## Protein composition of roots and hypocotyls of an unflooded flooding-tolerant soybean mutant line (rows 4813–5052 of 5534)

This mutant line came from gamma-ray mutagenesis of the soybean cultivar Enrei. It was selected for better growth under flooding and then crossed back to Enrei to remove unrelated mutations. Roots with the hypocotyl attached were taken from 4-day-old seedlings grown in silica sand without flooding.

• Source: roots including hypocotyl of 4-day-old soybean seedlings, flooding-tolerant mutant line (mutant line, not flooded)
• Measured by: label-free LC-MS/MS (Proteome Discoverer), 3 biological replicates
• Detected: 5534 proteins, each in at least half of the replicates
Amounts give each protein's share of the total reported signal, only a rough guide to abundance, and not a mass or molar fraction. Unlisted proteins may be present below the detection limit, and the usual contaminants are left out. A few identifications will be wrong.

LOC100781621 (G-patch domain-containing protein): 3.1 ppm; LOC100777112 (Mitochondrial import inner membrane translocase subunit TIM23): 3.1 ppm; LOC100814193 (O-phosphoserine phosphohydrolase): 3.1 ppm; GLYMA_09G114600 (Uncharacterized protein): 3.1 ppm; GLYMA_15G128700 (Peroxidase): 3.1 ppm; LOC100806169 (Iron-sulfur cluster assembly protein): 3.1 ppm; LOC100781571 (Plant intracellular Ras-group-related LRR protein 6): 3.1 ppm; LOC100791067 (AUGMIN subunit 5): 3.1 ppm; C6TJ65 (Uncharacterized protein): 3.1 ppm; LOC100800885 (2,4-dienoyl-CoA reductase [(3E)-enoyl-CoA-producing]): 3.1 ppm; LOC100785514 (Fe2OG dioxygenase domain-containing protein): 3.1 ppm; LOC100811550 (3-hydroxyisobutyryl-CoA hydrolase): 3.1 ppm; LOC100305609 (Trafficking protein particle complex II-specific subunit 120 homolog): 3.1 ppm; LOC100808400 (Tryptophan synthase): 3.1 ppm; LOC100801209 (SAICAR synthetase): 3 ppm; LOC100792747 (Epimerase domain-containing protein): 3 ppm; LOC100809091 (Uncharacterized protein): 3 ppm; LOC100812632 (Peptidylprolyl isomerase): 3 ppm; LOC100794435 (TGc domain-containing protein): 3 ppm; C6T000 (PHD-type domain-containing protein): 3 ppm; LOC100804854 (CCR4-NOT transcription complex subunit 11): 3 ppm; LOC100813856 (SAM-dependent MTase RsmB/NOP-type domain-containing protein): 3 ppm; LOC100813259 (BSD domain-containing protein): 3 ppm; LOC100785788 (GH18 domain-containing protein): 3 ppm, seen in 2 of 3; LOC100777370 (Peptidase S54 rhomboid domain-containing protein): 3 ppm; LOC100814484 (RRM domain-containing protein): 3 ppm; LOC100797295 (Carboxypeptidase): 3 ppm, seen in 2 of 3; LOC100817449 (Serine/threonine-protein phosphatase): 3 ppm; LOC100806586 (Secretory carrier-associated membrane protein): 3 ppm; LOC100789058 (Serine/threonine-protein phosphatase 2A 55 kDa regulatory subunit B): 3 ppm.
C6TJ03 (Peptidylprolyl isomerase): 3 ppm; C6SZ43 (Trafficking protein particle complex subunit): 3 ppm; C6TA73 (RRM domain-containing protein): 3 ppm; LOC100803110 (U2A'/phosphoprotein 32 family A C-terminal domain-containing protein): 3 ppm; GLYMA_12G043200 (Phenylalanine--tRNA ligase): 3 ppm; LOC100789237 (C2 domain-containing protein): 2.9 ppm; LOC100787992 (26S proteasome regulatory subunit RPN11): 2.9 ppm; LOC100805899 (IST1-like protein): 2.9 ppm; LOC100776992 (Nuclear pore complex protein NUP58): 2.9 ppm; LOC100812074 (NAD(P)-bd_dom domain-containing protein): 2.9 ppm; LOC100777342 (GalP_UDP_transf domain-containing protein): 2.9 ppm; GLYMA_08G348000 (Hexosyltransferase): 2.9 ppm, seen in 2 of 3; LOC100818786 (Thaumatin-like protein): 2.9 ppm; LOC100812963 (COP1-interacting protein 7): 2.9 ppm; C6T759 (Secretory carrier-associated membrane protein): 2.9 ppm; LOC100809410 (Mitochondrial adenine nucleotide transporter ADNT1): 2.9 ppm; LOC100810550 (SCD domain-containing protein): 2.9 ppm; LOC100784332 (Citrate synthase): 2.9 ppm; LOC100817661 (Protein VACUOLELESS1): 2.9 ppm; LOC100805259 (J domain-containing protein): 2.9 ppm; LOC100802610 (PCI domain-containing protein): 2.9 ppm, seen in 2 of 3; GLYMA_10G230000 (Uncharacterized protein): 2.9 ppm; LOC100812902 (Protein WEAK CHLOROPLAST MOVEMENT UNDER BLUE LIGHT 1): 2.9 ppm; C6TCY8 (Allene-oxide cyclase): 2.9 ppm; LOC100818018 (DUF1681 domain-containing protein): 2.9 ppm; GLYMA_08G354200 (Transmembrane protein): 2.9 ppm; LOC100779735 (Long-chain-fatty-acid--CoA ligase): 2.9 ppm; GLYMA_19G223400 (WD_REPEATS_REGION domain-containing protein): 2.9 ppm; LOC100816780 (DUF2012 domain-containing protein): 2.9 ppm; LOC100806748 (Alpha-mannosidase): 2.9 ppm.
LOC100781622 (Proteasome activator subunit 4): 2.8 ppm; LOC100781668 (RNA helicase): 2.8 ppm; LOC100781517 (Glycosyltransferase): 2.8 ppm; C6TC69 (Fe2OG dioxygenase domain-containing protein): 2.8 ppm; LOC100813322 (RWD domain-containing protein): 2.8 ppm; SCHI (Chilling-induced protein): 2.8 ppm; OAS-TL7 (Cysteine synthase): 2.8 ppm; PM24 (Seed maturation protein PM24): 2.8 ppm; LOC100818210 (Pyr_redox_2 domain-containing protein): 2.8 ppm; LOC100793418 (J domain-containing protein): 2.8 ppm; GLYMA_11G095500 (Beta-adaptin-like protein): 2.8 ppm; GLYMA_02G128900 (Importin N-terminal domain-containing protein): 2.8 ppm; LOC100794568 (non-specific serine/threonine protein kinase): 2.8 ppm; C6TIP6 (AAA+ ATPase domain-containing protein): 2.8 ppm; GLYMA_16G051200 (Hydrolase_4 domain-containing protein): 2.8 ppm; LOC100800121 (Pantothenate kinase 2): 2.8 ppm; GLYMA_07G164600 (Auxin efflux carrier component): 2.8 ppm; C6T089 (DNA repair RAD52-like protein 2, chloroplastic): 2.8 ppm, seen in 2 of 3; LOC100796785 (CBM20 domain-containing protein): 2.8 ppm; LOC100789796 (Arf-GAP domain-containing protein): 2.8 ppm; LOC100784402 (Protein kinase domain-containing protein): 2.8 ppm; LOC100784396 (PB1 domain-containing protein): 2.8 ppm; LOC100794511 (Annexin): 2.8 ppm; LOC100793284 (ADP,ATP carrier protein): 2.8 ppm; LOC100801342 (IPPc domain-containing protein): 2.7 ppm; LOC100306266 (30S ribosomal protein 3, chloroplastic): 2.7 ppm, seen in 2 of 3; LOC100306543 (p53 and DNA damage-regulated protein 1): 2.7 ppm; LOC100812978 (PABS domain-containing protein): 2.7 ppm; LOC100806152 (DUF6817 domain-containing protein): 2.7 ppm; LOC100804845 (TOG domain-containing protein): 2.7 ppm.
LOC100811432 (Peroxidase): 2.7 ppm; LOC100794221 (Glycosyltransferase): 2.7 ppm; LOC100810341 (NAD(P)-bd_dom domain-containing protein): 2.7 ppm; LOC100819402 (poly(A)-specific ribonuclease): 2.7 ppm; GLYMA_05G221600 (ABC transporter domain-containing protein): 2.7 ppm; LOC100808225 (Biotin synthase): 2.7 ppm; LOC100801853 (Nucleoporin Nup88): 2.7 ppm; LOC100818386 (UBX domain-containing protein): 2.7 ppm; C6T056 (Uncharacterized protein): 2.7 ppm; LOC100815405 (Deubiquitinating enzyme MINDY-3): 2.7 ppm; LOC100805415 (FKBP12-interacting protein of 37 kDa): 2.7 ppm; LOC100798198 (CULLIN_2 domain-containing protein): 2.7 ppm; LOC100784989 (M20_dimer domain-containing protein): 2.7 ppm; C6TIG0 (Endoplasmic reticulum vesicle transporter C-terminal domain-containing protein): 2.7 ppm; LOC100306378 (2-C-methyl-D-erythritol 2,4-cyclodiphosphate synthase): 2.7 ppm; LOC100795756 (RNA helicase): 2.7 ppm; LOC100790998 (Thaumatin-like protein): 2.7 ppm; GLYMA_11G198300 (Uncharacterized protein): 2.7 ppm; GLYMA_17G015200 (Patatin): 2.7 ppm; LOC100817761 (RNA helicase): 2.7 ppm; LOC100816199 (BTB/POZ domain-containing protein NPY2): 2.7 ppm; LOC100784092 (Diphthine methyl ester synthase): 2.6 ppm; LOC100780148 (Nucleoporin Nup133/Nup155-like N-terminal domain-containing protein): 2.6 ppm; LOC100800927 (WD_REPEATS_REGION domain-containing protein): 2.6 ppm; LOC100793764 (Vacuolar proton pump subunit B): 2.6 ppm; LOC100814454 (Lipase_3 domain-containing protein): 2.6 ppm; LOC100787363 (Aminoacyl-tRNA synthetase class II (D/K/N) domain-containing protein): 2.6 ppm; C6TDB5 (Peptidyl-prolyl cis-trans isomerase): 2.6 ppm; LOC100792894 (RCC1-like domain-containing protein): 2.6 ppm; LOC100810373 (Phosphomevalonate kinase): 2.6 ppm.
LOC100778494 (DUF1421 domain-containing protein): 2.6 ppm; LOC100796156 (RRM domain-containing protein): 2.6 ppm; LOC100785131 (VHS domain-containing protein): 2.6 ppm; LOC100801891 (Non-specific serine/threonine protein kinase): 2.6 ppm; LOC100777257 (Protein MON2 homolog): 2.6 ppm; C6TKS4 (Peptidase_S15 domain-containing protein): 2.6 ppm; LOC100779958 (C2 domain-containing protein): 2.6 ppm; C6TKW5 (MHD domain-containing protein): 2.6 ppm; GLYMA_15G006300 (EF-hand domain-containing protein): 2.6 ppm, seen in 2 of 3; LOC100808790 (40S ribosomal protein S26): 2.6 ppm; LOC100793838 (ALA-interacting subunit): 2.6 ppm; LOC100817523 (CP-type G domain-containing protein): 2.6 ppm; LOC100817814 (Uncharacterized protein): 2.6 ppm; LOC100782619 (Trafficking protein particle complex II-specific subunit 130 homolog): 2.6 ppm; GLYMA_17G027700 (3-hydroxyacyl-CoA dehydrogenase): 2.6 ppm; RAR1-2 (Cysteine and histidine-rich domain-containing protein RAR1): 2.6 ppm; Pti1b (Pti1 kinase-like protein): 2.6 ppm; C6TLE0 (DUF3700 domain-containing protein): 2.6 ppm, seen in 2 of 3; GLYMA_18G073400 (Uridine kinase): 2.6 ppm; LOC100306615 (ANK_REP_REGION domain-containing protein): 2.5 ppm; LOC100790092 (Tudor domain-containing protein): 2.5 ppm; GLYMA_10G137800 (Protein translocase subunit SecA): 2.5 ppm; LOC100815584 (5'-nucleotidase): 2.5 ppm; CDPK-GAMMA (Calcium-dependent protein kinase): 2.5 ppm; LOC100803620 (Bifunctional fucokinase/fucose pyrophosphorylase): 2.5 ppm; LOC100806475 (Mannosyl-glycoprotein endo-beta-N-acetylglucosaminidase): 2.5 ppm; LOC100780430 (Xpo1 domain-containing protein): 2.5 ppm; LOC100783179 (TPR_REGION domain-containing protein): 2.5 ppm; PM41 (Seed maturation protein PM41): 2.5 ppm; LOC100779844 (Sec3-PIP2_bind domain-containing protein): 2.5 ppm.
LOC100806783 (Uncharacterized protein): 2.5 ppm; CHR4 (Aldo_ket_red domain-containing protein): 2.5 ppm; LOC100806468 (AAA domain-containing protein): 2.5 ppm; LOC100784909 (MPN domain-containing protein): 2.5 ppm; LOC100499834 (Nascent polypeptide-associated complex subunit beta): 2.5 ppm, seen in 2 of 3; gdh1 (Glutamate dehydrogenase): 2.5 ppm, seen in 2 of 3; LOC100803164 (Phytocyanin domain-containing protein): 2.5 ppm; LOC100776931 (Glutamine amidotransferase type-1 domain-containing protein): 2.5 ppm; GLYMA_18G072400 (WD_REPEATS_REGION domain-containing protein): 2.5 ppm; LOC100777799 (Rab-GAP TBC domain-containing protein): 2.5 ppm; LOC100781822 (40S ribosomal protein S26): 2.5 ppm; GLYMA_05G098800 (P-type ATPase A domain-containing protein): 2.5 ppm; LOC100810796 (Rhodanese domain-containing protein): 2.5 ppm; LOC100805910 (VASt domain-containing protein): 2.5 ppm; LOC100819500 (Methyltransferase): 2.5 ppm; LOC100787842 (AUGMIN subunit 7): 2.5 ppm; GLYMA_13G027800 (Ubiquitinyl hydrolase 1): 2.5 ppm; LOC100819549 (Actin-related protein 4): 2.5 ppm; rpoB (DNA-directed RNA polymerase subunit beta): 2.5 ppm; LOC100814483 (DUF1394 domain-containing protein): 2.5 ppm; LOC121175278 (LRRNT_2 domain-containing protein): 2.5 ppm; LOC100799999 (ATP-dependent RNA helicase): 2.4 ppm; LOC100794483 (Bac_surface_Ag domain-containing protein): 2.4 ppm; LOC100777777 (DFP domain-containing protein): 2.4 ppm; LOC100820207 (RNA helicase): 2.4 ppm; LOC100779617 (Protein kinase domain-containing protein): 2.4 ppm; LOC100775719 (Glycosyltransferase): 2.4 ppm; LOC100804501 (HECT domain-containing protein): 2.4 ppm; LOC100801408 (40S ribosomal protein S15): 2.4 ppm; LOC100811494 (t-SNARE coiled-coil homology domain-containing protein): 2.4 ppm.
LOC100802339 (Equilibrative nucleoside transporter 1): 2.4 ppm; LOC100815496 (zinc_ribbon_10 domain-containing protein): 2.4 ppm; LOC100787754 (IU_nuc_hydro domain-containing protein): 2.4 ppm; LOC100800667 (Microtubule-associated protein 70-2): 2.4 ppm; LOC100782106 (C3H1-type domain-containing protein): 2.4 ppm; LOC100817241 (COP1-interacting protein 7): 2.4 ppm; LOC100776968 (Uncharacterized protein): 2.4 ppm; C6TKM6 (Uncharacterized protein): 2.4 ppm; LOC100776401 (Maspardin): 2.4 ppm; LOC100784473 (RRM domain-containing protein): 2.4 ppm; LOC100788033 (Protein kinase domain-containing protein): 2.4 ppm, seen in 2 of 3; LOC100812000 (Carboxypeptidase): 2.4 ppm; LOC100790282 (CTLH domain-containing protein): 2.4 ppm; LOC100780526 (alanine--glyoxylate transaminase): 2.4 ppm; GLYMA_10G128200 (Phosphofructokinase domain-containing protein): 2.4 ppm; LOC100804608 (DUF1682 family protein): 2.4 ppm; LOC100775931 (Uncharacterized protein): 2.4 ppm; LOC100782006 (Importin N-terminal domain-containing protein): 2.4 ppm; LOC100783935 (CCR4-NOT transcription complex subunit 1): 2.4 ppm; GLYMA_07G206200 (Mitogen-activated protein kinase): 2.4 ppm; C6TK45 (Uncharacterized protein): 2.4 ppm; GLYMA_12G035900 (2-(3-amino-3-carboxypropyl)histidine synthase subunit 1): 2.3 ppm; LOC100793519 (Rubisco accumulation factor 1 C-terminal domain-containing protein): 2.3 ppm, seen in 2 of 3; LOC100776242 (Dihydrolipoamide acetyltransferase component of pyruvate dehydrogenase complex): 2.3 ppm; LOC100306208 (Golgi apparatus membrane protein TVP15): 2.3 ppm; GLYMA_19G237000 (Uncharacterized protein): 2.3 ppm; LOC100802323 (Aldo_ket_red domain-containing protein): 2.3 ppm; LOC100807032 (Uroporphyrinogen decarboxylase): 2.3 ppm; LOC100795565 (Uncharacterized protein): 2.3 ppm; C6TKH1 (Uncharacterized protein): 2.3 ppm.
LOC100817782 (J domain-containing protein): 2.3 ppm; LOC100792725 (Uncharacterized protein): 2.3 ppm; LOC100806101 (L-ascorbate peroxidase): 2.3 ppm; LOC100777781 (Protein kinase domain-containing protein): 2.3 ppm; LOC100815152 (AP-1 complex subunit gamma): 2.3 ppm; LOC100778352 (ADP,ATP carrier protein): 2.3 ppm; LOC100786423 (Late embryogenesis abundant protein At5g17165-like): 2.3 ppm; LOC100790493 (Glutaredoxin domain-containing protein): 2.3 ppm; LOC100803823 (Uncharacterized protein): 2.3 ppm; LOC100776762 (Cell division cycle protein 48 homolog): 2.3 ppm; LOC100793641 (MRP-S28 domain-containing protein): 2.3 ppm; LOC100812665 (RRM domain-containing protein): 2.3 ppm; LOC100783783 (Nucleosome assembly protein): 2.3 ppm; GLYMA_17G235300 (AB hydrolase-1 domain-containing protein): 2.3 ppm; LOC100806519 (Arf-GAP domain-containing protein): 2.3 ppm; LOC100818814 (Sec39 domain-containing protein): 2.2 ppm; LOC100815822 (Pyruvate kinase): 2.2 ppm; LOC100804062 (NEDD8 ultimate buster 1): 2.2 ppm; LOC100777146 (PHD-type domain-containing protein): 2.2 ppm; gGmpm9 (Maturation protein): 2.2 ppm; LOC100804632 (DHO_dh domain-containing protein): 2.2 ppm, seen in 2 of 3; LOC100811758 (Foie-gras_1 domain-containing protein): 2.2 ppm; LOC100500268 (UBC core domain-containing protein): 2.2 ppm, seen in 2 of 3; LOC100791498 (Protein kinase domain-containing protein): 2.2 ppm; LOC100499899 (UBC core domain-containing protein): 2.2 ppm; LOC100798144 (Peroxidase): 2.2 ppm; LOC100790179 (Uncharacterized protein): 2.2 ppm; LOC100306458 (SKP1-like protein): 2.2 ppm; LOC100788184 (Acyl-CoA dehydrogenase IBR3): 2.2 ppm; LOC102660160 (Uncharacterized protein): 2.2 ppm.